== Sus scrofa Sorting nexin 4 (SNX4) ==

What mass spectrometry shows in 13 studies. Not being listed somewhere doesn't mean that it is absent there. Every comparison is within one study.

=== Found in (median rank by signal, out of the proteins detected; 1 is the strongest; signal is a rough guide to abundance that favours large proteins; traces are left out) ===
oocytes | no. 950 of 1700 (1 study)
cerebral cortex | no. 1600 of 4600 (1 study)
endometrium | no. 1700 of 5100 (1 study)
kidney | no. 1500 of 3300 (1 study)
lung | no. 2100 of 6100 (1 study)
pancreas | no. 2100 of 6000 (1 study)
pituitary gland | no. 2200 of 6400 (1 study)
pancreatic ductal organoids | no. 2600 of 8300 (1 study)
caudate nucleus | no. 2300 of 5100 (1 study)
proximal colon | no. 2000 of 3500 (1 study)
lung | no. 2300 of 4600 (1 study)
anterior pituitary cells | no. 2800 of 6400 (1 study)
liver | no. 2800 of 5600 (1 study)
distal colon | no. 2100 of 3200 (1 study)

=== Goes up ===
Duchenne muscular dystrophy model (DMD exon 52 deletion) vs wild type — skeletal muscle (tibialis cranialis) of 3.5-month-old pigs — 1.7-fold (n=3)